EDEM2 ER degradation-enhancing alpha-mannosidase-like protein 2, Homo sapiens

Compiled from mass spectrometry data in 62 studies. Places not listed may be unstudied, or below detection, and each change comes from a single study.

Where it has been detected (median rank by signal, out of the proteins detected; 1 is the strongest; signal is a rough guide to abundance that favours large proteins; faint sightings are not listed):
- THP-1 macrophages (Homo sapiens with Vaccinia virus) — #2100 of 7200 (1 study)
- iPSC-derived dopaminergic neurons — #2700 of 8800 (1 study)
- bone marrow plasma cells — #2000 of 4400 (2 studies, 830 to 3200)
- mesenchymal stem cells — #3200 of 6800 (1 study)
- N/TERT-1 keratinocytes — #3600 of 6900 (1 study)
- hepatocytes — #3100 of 5100 (1 study)
- IMR-90 cells — #3900 of 7500 (1 study)
- liver — #3500 of 5600 (3 studies, 2500 to 4600)
- monocyte-derived macrophages — #3600 of 5900 (3 studies, 2300 to 4200)
- valve interstitial cells — #4200 of 7600 (1 study)
- vertebra bone marrow — #3600 of 5400 (1 study)
- HT-29 cells — #4300 of 7500 (1 study)
- Huh7 cells — #4700 of 8600 (4 studies, 4000 to 5000)
- pelvis bone marrow — #3800 of 5500 (1 study)
- KYSE-270 cells — #4800 of 8300 (1 study)
- Huh7 cells (Homo sapiens with SARS coronavirus) — #4200 of 6500 (1 study)
- cholangiocytes — #4600 of 7500 (1 study)
- HepG2 cells — #4700 of 7800 (10 studies, middle half 3700 to 5300)
- Huh7 cells (Homo sapiens with MERS coronavirus) — #4500 of 6900 (1 study)
- ARPE-19 cells — #5000 of 8300 (1 study)
- NCI-H929 cells — #5200 of 8500 (1 study)
- D283 Med cells — #5500 of 9600 (1 study)
- SW1990 cells — #4700 of 7000 (1 study)
- H441 cells — #5100 of 7600 (1 study)
- MDA-MB-231 cells — #5700 of 9400 (1 study)
- Calu-3 cells — #5100 of 7400 (1 study)
- kidney endothelial cells — #5500 of 8500 (1 study)
- lymphoma cell lines — #5700 of 9100 (1 study)
- SW1463 cells — #5600 of 8600 (1 study)
- iPSC-derived macrophages — #5800 of 9100 (1 study)
- liver endothelial cells — #5700 of 8400 (1 study)
- brain endothelial cells — #5700 of 8500 (1 study)
- cultured cancer cells — #5700 of 8300 (1 study)
- blood outgrowth endothelial cells — #5700 of 8300 (1 study)
- lung endothelial cells — #5800 of 8500 (1 study)
- MCF7 cells — #5700 of 8400 (2 studies, 5700 to 5800)
- 1321N1 cells — #6500 of 11000 (1 study)
- cardiac endothelial cells — #5800 of 8400 (1 study)
- aortic endothelial cells — #5900 of 8600 (1 study)
- foreskin fibroblasts — #6000 of 8800 (1 study)
- HCT116 cells — #7100 of 11000 (1 study)
- MDA-MB-468 cells — #7500 of 11000 (1 study)

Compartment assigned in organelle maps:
- endoplasmic reticulum — liver, SGBS adipocytes

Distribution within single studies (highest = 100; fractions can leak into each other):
- HCC1569 cells 100, BT-549 cells 78, SK-BR-3 cells 76, HCC70 cells 75, down to HCC1954 cells 38
- CAL-51 cells 100, HCC1419 cells 76, MCF7 cells 72, HCC38 cells 70, down to HCC1143 cells 54
- Kasumi-10 cells 100, CCRF-SB cells 94, TANOUE cells 73, ALL-PO cells 71, down to COG-LL-402h cells 35
- fractions of HEK293T cells: REEP5-positive ER membrane vesicles 100, microsomes 24, whole 13

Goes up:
- 5 µM FRB56 vs untreated, in patient-derived GNS166 glioma stem cells cultured as adherent neural stem cell cultures: quantified only in FRB56 (n=4)
- day 7 of differentiation vs day 0 iPSCs, in human Ff-I01 iPSCs differentiated into hepatocyte-like cells in 2D culture: 1.7x (n=3)
- day 9 of differentiation vs day 0 iPSCs, in human Ff-I01 iPSCs differentiated into hepatocyte-like cells in 2D culture: 1.8x (n=3)
- day 11 of differentiation vs day 0 iPSCs, in human Ff-I01 iPSCs differentiated into hepatocyte-like cells in 2D culture: 2x (n=3)
- day 13 of differentiation vs day 0 iPSCs, in human Ff-I01 iPSCs differentiated into hepatocyte-like cells in 2D culture: 2.5x (n=3); this study has 2 more such comparisons
- day 59 duct-like organoids vs day 13 pancreatic progenitors, in pancreatic cells differentiated in vitro from human embryonic stem cell line HUES8: 1.9x (n=3)
- rosiglitazone vs DMSO (8 days), in in vitro differentiated human SGBS adipocytes: 1.7x (n=3)
- 10 µM TBBPS vs DMSO (8 days), in in vitro differentiated human SGBS adipocytes: 1.6x (n=4)
- MVA infection (12 h) vs mock-infected (12 h), in PMA-differentiated human THP-1 macrophages: 1.4x (n=2)
- MVA infection with cytosine arabinoside (12 h) vs mock-infected (12 h), in PMA-differentiated human THP-1 macrophages: 1.4x (n=2)
- heat-inactivated MVA (12 h) vs mock-infected (12 h), in PMA-differentiated human THP-1 macrophages: 1.4x (n=2)

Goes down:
- SARS-CoV-2 infection (24 h) vs mock, in human Calu-3 cells: 1.4x (n=3)
- induced hepatocytes vs iPSCs, both control, in induced hepatocytes differentiated from human iPSCs in culture vs human induced pluripotent stem cells: quantified only in iPSC control (n=5)
- 500 nM decitabine vs untreated, in human SKOV3-IP1 ovarian cancer cells: quantified only in control (n=3)

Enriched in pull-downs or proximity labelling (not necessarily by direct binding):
- HA-EDEM2 pull-down vs empty vector pull-down, in anti-HA pull-downs from human A375 melanoma cells: 18000x (n=3)
- HA-calnexin pull-down vs HA tag alone, mock-infected, in anti-HA pull-downs from human A549 cells constitutively expressing HA-tagged proteins: quantified only in CNX mock (n=4)
- EMC1-myc (Bpa variants) pull-down vs empty vector control, in anti-myc pull-downs from human HEK293T cells: quantified only in EMC1-myc Bpa (n=4)

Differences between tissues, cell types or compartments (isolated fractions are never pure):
- membrane/organelle fraction vs cytosol, resting cells, in Homo sapiens CD4+ T cells: 2.6x higher (n=3)
- liver sinusoidal endothelial cells vs hepatocytes, in Homo sapiens: 3.7x lower (n=3)